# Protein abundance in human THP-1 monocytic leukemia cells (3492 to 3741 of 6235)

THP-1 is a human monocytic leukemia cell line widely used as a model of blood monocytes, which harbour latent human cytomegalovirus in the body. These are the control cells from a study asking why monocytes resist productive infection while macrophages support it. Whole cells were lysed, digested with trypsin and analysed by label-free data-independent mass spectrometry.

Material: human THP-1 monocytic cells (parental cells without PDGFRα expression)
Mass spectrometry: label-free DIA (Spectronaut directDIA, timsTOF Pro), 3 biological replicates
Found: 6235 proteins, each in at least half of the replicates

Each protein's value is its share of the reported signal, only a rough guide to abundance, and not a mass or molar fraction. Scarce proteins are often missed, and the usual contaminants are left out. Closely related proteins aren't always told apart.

3492. USP24 (Ubiquitin carboxyl-terminal hydrolase 24) [Q9UPU5]; 39 ppm
3493. MED17 (Mediator of RNA polymerase II transcription subunit 17) [Q9NVC6]; 39 ppm
3494. MPHOSPH8 (M-phase phosphoprotein 8) [Q99549]; 39 ppm
3495. PRMT3 (Protein arginine N-methyltransferase 3) [O60678]; 39 ppm
3496. PTGS1 (Prostaglandin G/H synthase 1) [P23219]; 39 ppm
3497. GDE1 (Glycerophosphodiester phosphodiesterase 1) [Q9NZC3]; 39 ppm
3498. STEEP1 (STING ER exit protein) [Q9H5V9]; 39 ppm
3499. TRAF2 (TNF receptor-associated factor 2) [Q12933]; 39 ppm
3500. ZDHHC5 (Palmitoyltransferase ZDHHC5) [Q9C0B5]; 39 ppm
3501. CYP20A1 (Cytochrome P450 20A1) [Q6UW02]; 39 ppm
3502. CHKB (Choline/ethanolamine kinase) [Q9Y259]; 39 ppm
3503. MECR (Enoyl-[acyl-carrier-protein] reductase, mitochondrial) [Q9BV79]; 39 ppm
3504. PPP4R1 (Serine/threonine-protein phosphatase 4 regulatory subunit 1) [Q8TF05]; 39 ppm
3505. RABAC1 (Prenylated Rab acceptor protein 1) [Q9UI14]; 39 ppm
3506. LRRC14 (Leucine-rich repeat-containing protein 14) [Q15048]; 39 ppm
3507. PHKG2 (Phosphorylase b kinase gamma catalytic chain, liver/testis isoform) [P15735]; 39 ppm
3508. SKIC2 (Superkiller complex protein 2) [Q15477]; 39 ppm
3509. NVL (Nuclear valosin-containing protein-like) [O15381]; 39 ppm
3510. GPN1 (GPN-loop GTPase 1) [Q9HCN4]; 39 ppm
3511. TRIOBP (TRIO and F-actin-binding protein) [Q9H2D6]; 39 ppm
3512. URI1 (Unconventional prefoldin RPB5 interactor 1) [O94763]; 39 ppm
3513. UQCRB (Cytochrome b-c1 complex subunit 7) [P14927]; 39 ppm
3514. C11orf68 (UPF0696 protein C11orf68) [Q9H3H3]; 39 ppm
3515. EZH2 (Histone-lysine N-methyltransferase EZH2) [Q15910]; 39 ppm
3516. PHACTR3 (Phosphatase and actin regulator 3) [Q96KR7]; 39 ppm
3517. MTMR6 (Phosphatidylinositol-3,5-bisphosphate 3-phosphatase MTMR6) [Q9Y217]; 39 ppm
3518. GIPC3 (PDZ domain-containing protein GIPC3) [Q8TF64]; 39 ppm
3519. BCAS2 (Pre-mRNA-splicing factor SPF27) [O75934]; 39 ppm
3520. NPM3 (Nucleoplasmin-3) [O75607]; 39 ppm
3521. PAK4 (Serine/threonine-protein kinase PAK 4) [O96013]; 39 ppm
3522. CCNB1 (G2/mitotic-specific cyclin-B1) [P14635]; 39 ppm
3523. ARNT (Aryl hydrocarbon receptor nuclear translocator) [P27540]; 39 ppm
3524. CRNKL1 (Crooked neck-like protein 1) [Q9BZJ0]; 39 ppm
3525. ANKZF1 (tRNA endonuclease ANKZF1) [Q9H8Y5]; 39 ppm
3526. DNAJC21 (DnaJ homolog subfamily C member 21) [Q5F1R6]; 39 ppm
3527. NSRP1 (Nuclear speckle splicing regulatory protein 1) [Q9H0G5]; 39 ppm
3528. MACF1 (Microtubule-actin cross-linking factor 1, isoforms 1/2/3/4/5) [Q9UPN3]; 39 ppm
3529. CCDC51 (Mitochondrial potassium channel) [Q96ER9]; 39 ppm
3530. TMEM179B (Transmembrane protein 179B) [Q7Z7N9]; 39 ppm
3531. GALNT1 (Polypeptide N-acetylgalactosaminyltransferase 1) [Q10472]; 39 ppm
3532. MPHOSPH10 (U3 small nucleolar ribonucleoprotein protein MPP10) [O00566]; 39 ppm
3533. FAM32A (Protein FAM32A) [Q9Y421]; 39 ppm
3534. SCRN2 (Secernin-2) [Q96FV2]; 39 ppm
3535. IMP3 (U3 small nucleolar ribonucleoprotein protein IMP3) [Q9NV31]; 39 ppm
3536. SNRPE (Small nuclear ribonucleoprotein E) [P62304]; 39 ppm
3537. ALG3 (Dol-P-Man:Man(5)GlcNAc(2)-PP-Dol alpha-1,3-mannosyltransferase) [Q92685]; 39 ppm
3538. TUBB4A (Tubulin beta-4A chain) [P04350]; 39 ppm
3539. IPO11 (Importin-11) [Q9UI26]; 39 ppm
3540. RCC1L (RCC1-like G exchanging factor-like protein) [Q96I51]; 39 ppm
3541. LANCL2 (LanC-like protein 2) [Q9NS86]; 39 ppm
3542. ACAD8 (Isobutyryl-CoA dehydrogenase, mitochondrial) [Q9UKU7]; 39 ppm
3543. TMF1 (TATA element modulatory factor) [P82094]; 39 ppm
3544. SEC24A (Protein transport protein Sec24A) [O95486]; 39 ppm
3545. TACO1 (Translational activator of cytochrome c oxidase 1) [Q9BSH4]; 39 ppm
3546. ARID1B (AT-rich interactive domain-containing protein 1B) [Q8NFD5]; 39 ppm
3547. SLU7 (Pre-mRNA-splicing factor SLU7) [O95391]; 39 ppm
3548. GSK3B (Glycogen synthase kinase-3 beta) [P49841]; 39 ppm
3549. DENND4B (DENN domain-containing protein 4B) [O75064]; 39 ppm
3550. CDK7 (Cyclin-dependent kinase 7) [P50613]; 39 ppm
3551. BUB1B (Mitotic checkpoint serine/threonine-protein kinase BUB1 beta) [O60566]; 39 ppm
3552. SP110 (Sp110 nuclear body protein) [Q9HB58]; 39 ppm
3553. PIP4K2B (Phosphatidylinositol 5-phosphate 4-kinase type-2 beta) [P78356]; 39 ppm
3554. C1orf174 (UPF0688 protein C1orf174) [Q8IYL3]; 39 ppm
3555. UCKL1 (Uridine-cytidine kinase-like 1) [Q9NWZ5]; 38 ppm
3556. ARAF (Serine/threonine-protein kinase A-Raf) [P10398]; 38 ppm
3557. INTS7 (Integrator complex subunit 7) [Q9NVH2]; 38 ppm
3558. INTS5 (Integrator complex subunit 5) [Q6P9B9]; 38 ppm
3559. DLGAP5 (Disks large-associated protein 5) [Q15398]; 38 ppm
3560. VPS51 (Vacuolar protein sorting-associated protein 51 homolog) [Q9UID3]; 38 ppm
3561. RPP30 (Ribonuclease P protein subunit p30) [P78346]; 38 ppm
3562. ARHGEF18 (Rho guanine nucleotide exchange factor 18) [Q6ZSZ5]; 38 ppm
3563. THOC7 (THO complex subunit 7) [Q6I9Y2]; 38 ppm
3564. ELP4 (Elongator complex protein 4) [Q96EB1]; 38 ppm
3565. PELO (Protein pelota homolog) [Q9BRX2]; 38 ppm
3566. FNTB (Protein farnesyltransferase subunit beta) [P49356]; 38 ppm
3567. IBA57 (Iron-sulfur cluster assembly factor IBA57, mitochondrial) [Q5T440]; 38 ppm
3568. ANLN (Anillin) [Q9NQW6]; 38 ppm
3569. EEFSEC (Selenocysteine-specific elongation factor) [P57772]; 38 ppm
3570. BAG5 (BAG family molecular chaperone regulator 5) [Q9UL15]; 38 ppm
3571. POLR3C (DNA-directed RNA polymerase III subunit RPC3) [Q9BUI4]; 38 ppm
3572. ADCY7 (Adenylate cyclase type 7) [P51828]; 38 ppm
3573. SLC19A1 (Reduced folate transporter) [P41440]; 38 ppm
3574. DENND2D (DENN domain-containing protein 2D) [Q9H6A0]; 38 ppm
3575. IRS2 (Insulin receptor substrate 2) [Q9Y4H2]; 38 ppm
3576. DYNLRB1 (Dynein light chain roadblock-type 1) [Q9NP97]; 38 ppm
3577. CHURC1 (Protein Churchill) [Q8WUH1]; 38 ppm
3578. MTM1 (Myotubularin) [Q13496]; 38 ppm
3579. PPFIBP1 (Liprin-beta-1) [Q86W92]; 38 ppm
3580. COPS7B (COP9 signalosome complex subunit 7b) [Q9H9Q2]; 38 ppm
3581. MED20 (Mediator of RNA polymerase II transcription subunit 20) [Q9H944]; 38 ppm
3582. NDUFAF2 (NADH dehydrogenase [ubiquinone] 1 alpha subcomplex assembly factor 2) [Q8N183]; 38 ppm
3583. LPCAT3 (Lysophospholipid acyltransferase 5) [Q6P1A2]; 38 ppm
3584. PHRF1 (PHD and RING finger domain-containing protein 1) [Q9P1Y6]; 38 ppm
3585. TMEM106B (Transmembrane protein 106B) [Q9NUM4]; 38 ppm
3586. STX3 (Syntaxin-3) [Q13277]; 38 ppm
3587. HIKESHI (Protein Hikeshi) [Q53FT3]; 38 ppm
3588. ARHGAP25 (Rho GTPase-activating protein 25) [P42331]; 38 ppm
3589. UBAC2 (Ubiquitin-associated domain-containing protein 2) [Q8NBM4]; 38 ppm
3590. PI4KB (Phosphatidylinositol 4-kinase beta) [Q9UBF8]; 38 ppm
3591. NMRAL1 (NmrA-like family domain-containing protein 1) [Q9HBL8]; 38 ppm
3592. MAPK9 (Mitogen-activated protein kinase 9) [P45984]; 38 ppm
3593. RPA3 (Replication protein A 14 kDa subunit) [P35244]; 38 ppm
3594. AGPAT3 (1-acyl-sn-glycerol-3-phosphate acyltransferase gamma) [Q9NRZ7]; 38 ppm
3595. RBM7 (RNA-binding protein 7) [Q9Y580]; 38 ppm
3596. SLC4A2 (Anion exchange protein 2) [P04920]; 38 ppm
3597. RBBP6 (E3 ubiquitin-protein ligase RBBP6) [Q7Z6E9]; 38 ppm
3598. DIAPH2 (Protein diaphanous homolog 2) [O60879]; 38 ppm
3599. RAB9A (Ras-related protein Rab-9A) [P51151]; 38 ppm
3600. ZZEF1 (Zinc finger ZZ-type and EF-hand domain-containing protein 1) [O43149]; 38 ppm
3601. NT5C3B (7-methylguanosine phosphate-specific 5'-nucleotidase) [Q969T7]; 38 ppm
3602. NMD3 (60S ribosomal export protein NMD3) [Q96D46]; 38 ppm
3603. HECTD1 (E3 ubiquitin-protein ligase HECTD1) [Q9ULT8]; 38 ppm
3604. ALDH3B1 (Aldehyde dehydrogenase family 3 member B1) [P43353]; 38 ppm
3605. SCYL2 (SCY1-like protein 2) [Q6P3W7]; 38 ppm
3606. NCOR2 (Nuclear receptor corepressor 2) [Q9Y618]; 38 ppm
3607. TM7SF3 (Transmembrane 7 superfamily member 3) [Q9NS93]; 38 ppm
3608. TNPO2 (Transportin-2) [O14787]; 38 ppm
3609. TIMM22 (Mitochondrial import inner membrane translocase subunit Tim22) [Q9Y584]; 38 ppm
3610. ATG5 (Autophagy protein 5) [Q9H1Y0]; 38 ppm
3611. RRAS (Ras-related protein R-Ras) [P10301]; 38 ppm
3612. MPC2 (Mitochondrial pyruvate carrier 2) [O95563]; 37 ppm
3613. TBC1D23 (TBC1 domain family member 23) [Q9NUY8]; 37 ppm
3614. BDH2 (Dehydrogenase/reductase SDR family member 6) [Q9BUT1]; 37 ppm
3615. EXOSC3 (Exosome complex component RRP40) [Q9NQT5]; 37 ppm
3616. C2orf49 (Ashwin) [Q9BVC5]; 37 ppm
3617. DDX49 (Probable ATP-dependent RNA helicase DDX49) [Q9Y6V7]; 37 ppm
3618. DHX16 (Pre-mRNA-splicing factor ATP-dependent RNA helicase DHX16) [O60231]; 37 ppm
3619. RET (Proto-oncogene tyrosine-protein kinase receptor Ret) [P07949]; 37 ppm
3620. TOR3A (Torsin-3A) [Q9H497]; 37 ppm
3621. UBE2L6 (Ubiquitin/ISG15-conjugating enzyme E2 L6) [O14933]; 37 ppm
3622. CUEDC2 (CUE domain-containing protein 2) [Q9H467]; 37 ppm
3623. RRAGA (Ras-related GTP-binding protein A) [Q7L523]; 37 ppm
3624. GNL3L (Guanine nucleotide-binding protein-like 3-like protein) [Q9NVN8]; 37 ppm
3625. ATAD3B (ATPase family AAA domain-containing protein 3B) [Q5T9A4]; 37 ppm
3626. ARPIN (Arpin) [Q7Z6K5]; 37 ppm
3627. APP (Amyloid-beta precursor protein) [P05067]; 37 ppm
3628. AGMAT (Guanidino acid hydrolase, mitochondrial) [Q9BSE5]; 37 ppm
3629. CTSL (Procathepsin L) [P07711]; 37 ppm
3630. ENOSF1 (Mitochondrial enolase superfamily member 1) [Q7L5Y1]; 37 ppm
3631. SCD (Stearoyl-CoA desaturase) [O00767]; 37 ppm
3632. AP4B1 (AP-4 complex subunit beta-1) [Q9Y6B7]; 37 ppm
3633. AGL (Glycogen debranching enzyme) [P35573]; 37 ppm
3634. UVRAG (UV radiation resistance-associated gene protein) [Q9P2Y5]; 37 ppm
3635. TRAPPC2L (Trafficking protein particle complex subunit 2-like protein) [Q9UL33]; 37 ppm
3636. ANAPC4 (Anaphase-promoting complex subunit 4) [Q9UJX5]; 37 ppm
3637. CMSS1 (Protein CMSS1) [Q9BQ75]; 37 ppm
3638. SLC25A46 (Mitochondrial outer membrane protein SLC25A46) [Q96AG3]; 37 ppm
3639. ETV6 (Transcription factor ETV6) [P41212]; 37 ppm
3640. HMGN4 (High mobility group nucleosome-binding domain-containing protein 4) [O00479]; 37 ppm
3641. IMPACT (Protein IMPACT) [Q9P2X3]; 37 ppm
3642. FLI1 (Friend leukemia integration 1 transcription factor) [Q01543]; 37 ppm
3643. PEX3 (Peroxisomal biogenesis factor 3) [P56589]; 37 ppm
3644. AGAP2 (Arf-GAP with GTPase, ANK repeat and PH domain-containing protein 2) [Q99490]; 37 ppm
3645. HYPK (Huntingtin-interacting protein K) [Q9NX55]; 37 ppm
3646. CDKN2C (Cyclin-dependent kinase 4 inhibitor C) [P42773]; 37 ppm
3647. EIF4ENIF1 (Eukaryotic translation initiation factor 4E transporter) [Q9NRA8]; 37 ppm
3648. PPFIA1 (Liprin-alpha-1) [Q13136]; 37 ppm
3649. BNIP2 (BCL2/adenovirus E1B 19 kDa protein-interacting protein 2) [Q12982]; 37 ppm
3650. SEPTIN5 (Septin-5) [Q99719]; 37 ppm
3651. DOCK11 (Dedicator of cytokinesis protein 11) [Q5JSL3]; 37 ppm
3652. NDUFA7 (NADH dehydrogenase [ubiquinone] 1 alpha subcomplex subunit 7) [O95182]; 37 ppm
3653. FDX1 (Adrenodoxin, mitochondrial) [P10109]; 37 ppm
3654. REXO2 (Oligoribonuclease, mitochondrial) [Q9Y3B8]; 37 ppm
3655. SPAST (Spastin) [Q9UBP0]; 37 ppm
3656. DCUN1D1 (DCN1-like protein 1) [Q96GG9]; 37 ppm
3657. HAUS5 (HAUS augmin-like complex subunit 5) [O94927]; 37 ppm
3658. ACOX3 (Peroxisomal acyl-coenzyme A oxidase 3) [O15254]; 37 ppm
3659. IRGQ (Immunity-related GTPase family Q protein) [Q8WZA9]; 36 ppm
3660. ZMYM3 (Zinc finger MYM-type protein 3) [Q14202]; 36 ppm
3661. SMAD2 (Mothers against decapentaplegic homolog 2) [Q15796]; 36 ppm
3662. ALDH3A2 (Aldehyde dehydrogenase family 3 member A2) [P51648]; 36 ppm
3663. TIFA (TRAF-interacting protein with FHA domain-containing protein A) [Q96CG3]; 36 ppm
3664. CNOT7 (CCR4-NOT transcription complex subunit 7) [Q9UIV1]; 36 ppm
3665. USP13 (Ubiquitin carboxyl-terminal hydrolase 13) [Q92995]; 36 ppm
3666. MMUT (Methylmalonyl-CoA mutase, mitochondrial) [P22033]; 36 ppm
3667. BABAM2 (BRISC and BRCA1-A complex member 2) [Q9NXR7]; 36 ppm
3668. ARL2BP (ADP-ribosylation factor-like protein 2-binding protein) [Q9Y2Y0]; 36 ppm
3669. SHC1 (SHC-transforming protein 1) [P29353]; 36 ppm
3670. NUDT18 (8-oxo-dGDP phosphatase NUDT18) [Q6ZVK8]; 36 ppm
3671. CTTN (Src substrate cortactin) [Q14247]; 36 ppm
3672. ATXN2 (Ataxin-2) [Q99700]; 36 ppm
3673. INTS9 (Integrator complex subunit 9) [Q9NV88]; 36 ppm
3674. SMAD4 (Mothers against decapentaplegic homolog 4) [Q13485]; 36 ppm
3675. SHCBP1 (SHC SH2 domain-binding protein 1) [Q8NEM2]; 36 ppm
3676. ERI1 (3'-5' exoribonuclease 1) [Q8IV48]; 36 ppm
3677. FBXO4 (F-box only protein 4) [Q9UKT5]; 36 ppm
3678. EMC10 (ER membrane protein complex subunit 10) [Q5UCC4]; 36 ppm
3679. LMO7 (LIM domain only protein 7) [Q8WWI1]; 36 ppm
3680. PTPN23 (Tyrosine-protein phosphatase non-receptor type 23) [Q9H3S7]; 36 ppm
3681. PXK (PX domain-containing protein kinase-like protein) [Q7Z7A4]; 36 ppm
3682. LRCH3 (DISP complex protein LRCH3) [Q96II8]; 36 ppm
3683. GCA (Grancalcin) [P28676]; 36 ppm
3684. INTS4 (Integrator complex subunit 4) [Q96HW7]; 36 ppm
3685. PHLDB1 (Pleckstrin homology-like domain family B member 1) [Q86UU1]; 36 ppm
3686. KDM2A (Lysine-specific demethylase 2A) [Q9Y2K7]; 36 ppm
3687. MTMR9 (Myotubularin-related protein 9) [Q96QG7]; 36 ppm
3688. FN3KRP (Ketosamine-3-kinase) [Q9HA64]; 36 ppm
3689. PDK1 ([Pyruvate dehydrogenase (acetyl-transferring)] kinase isozyme 1, mitochondrial) [Q15118]; 36 ppm
3690. TYW3 (tRNA wybutosine-synthesizing protein 3 homolog) [Q6IPR3]; 36 ppm
3691. TMED1 (Transmembrane emp24 domain-containing protein 1) [Q13445]; 36 ppm
3692. DNAJA4 (DnaJ homolog subfamily A member 4) [Q8WW22]; 36 ppm
3693. MIA2 (Melanoma inhibitory activity protein 2) [Q96PC5]; 36 ppm
3694. PTPN2 (Tyrosine-protein phosphatase non-receptor type 2) [P17706]; 36 ppm
3695. ZNF24 (Zinc finger protein 24) [P17028]; 36 ppm
3696. CEP131 (Centrosomal protein of 131 kDa) [Q9UPN4]; 36 ppm
3697. TMEM63A (Mechanosensitive cation channel TMEM63A) [O94886]; 36 ppm
3698. MTRES1 (Mitochondrial transcription rescue factor 1) [Q9P0P8]; 36 ppm
3699. MLC1 (Membrane protein MLC1) [Q15049]; 36 ppm
3700. LPP (Lipoma-preferred partner) [Q93052]; 36 ppm
3701. APOOL (MICOS complex subunit MIC27) [Q6UXV4]; 36 ppm
3702. TOR1B (Torsin-1B) [O14657]; 36 ppm
3703. FBXL6 (F-box/LRR-repeat protein 6) [Q8N531]; 36 ppm
3704. EPDR1 (Mammalian ependymin-related protein 1) [Q9UM22]; 36 ppm
3705. TMEM135 (Transmembrane protein 135) [Q86UB9]; 36 ppm
3706. SCFD2 (Sec1 family domain-containing protein 2) [Q8WU76]; 36 ppm
3707. LRIF1 (Ligand-dependent nuclear receptor-interacting factor 1) [Q5T3J3]; 36 ppm
3708. OCRL (Inositol polyphosphate 5-phosphatase OCRL) [Q01968]; 36 ppm
3709. CHMP6 (Charged multivesicular body protein 6) [Q96FZ7]; 36 ppm
3710. METTL26 (Methyltransferase-like 26) [Q96S19]; 36 ppm
3711. SPTLC2 (Serine palmitoyltransferase 2) [O15270]; 36 ppm
3712. GTF2E1 (General transcription factor IIE subunit 1) [P29083]; 36 ppm
3713. ZNG1B (Zinc-regulated GTPase metalloprotein activator 1B) [Q8IUF1]; 36 ppm
3714. RASAL2 (Ras GTPase-activating protein nGAP) [Q9UJF2]; 36 ppm
3715. DDAH1 (N(G),N(G)-dimethylarginine dimethylaminohydrolase 1) [O94760]; 36 ppm
3716. TMEM35B (Transmembrane protein 35B) [Q8NCS4]; 36 ppm
3717. SLX9 (Ribosome biogenesis protein SLX9 homolog) [Q9NSI2]; 36 ppm
3718. PDCD5 (Programmed cell death protein 5) [O14737]; 36 ppm
3719. KNTC1 (Kinetochore-associated protein 1) [P50748]; 36 ppm
3720. CDC45 (Cell division control protein 45 homolog) [O75419]; 35 ppm
3721. WIPI2 (WD repeat domain phosphoinositide-interacting protein 2) [Q9Y4P8]; 35 ppm
3722. FAM98A (Protein FAM98A) [Q8NCA5]; 35 ppm
3723. YJU2 (Splicing factor YJU2) [Q9BW85]; 35 ppm
3724. ZNF592 (Zinc finger protein 592) [Q92610]; 35 ppm
3725. ACTR10 (Actin-related protein 10) [Q9NZ32]; 35 ppm
3726. MRTFA (Myocardin-related transcription factor A) [Q969V6]; 35 ppm
3727. OGFOD1 (Prolyl 3-hydroxylase OGFOD1) [Q8N543]; 35 ppm
3728. MTMR14 (Phosphatidylinositol-3,5-bisphosphate 3-phosphatase MTMR14) [Q8NCE2]; 35 ppm
3729. DBN1 (Drebrin) [Q16643]; 35 ppm
3730. ELP6 (Elongator complex protein 6) [Q0PNE2]; 35 ppm
3731. ICAM3 (Intercellular adhesion molecule 3) [P32942]; 35 ppm
3732. PPP2CB (Serine/threonine-protein phosphatase 2A catalytic subunit beta isoform) [P62714]; 35 ppm
3733. INTS10 (Integrator complex subunit 10) [Q9NVR2]; 35 ppm
3734. JMJD6 (Bifunctional arginine demethylase and lysyl-hydroxylase JMJD6) [Q6NYC1]; 35 ppm
3735. CHD2 (Chromodomain-helicase-DNA-binding protein 2) [O14647]; 35 ppm
3736. SYNRG (Synergin gamma) [Q9UMZ2]; 35 ppm
3737. RDH14 (Retinol dehydrogenase 14) [Q9HBH5]; 35 ppm
3738. SEC22A (Vesicle-trafficking protein SEC22a) [Q96IW7]; 35 ppm
3739. ATRX (Transcriptional regulator ATRX) [P46100]; 35 ppm
3740. RRP7A (Ribosomal RNA-processing protein 7 homolog A) [Q9Y3A4]; 35 ppm
3741. NT5C3A (Cytosolic 5'-nucleotidase 3A) [Q9H0P0]; 35 ppm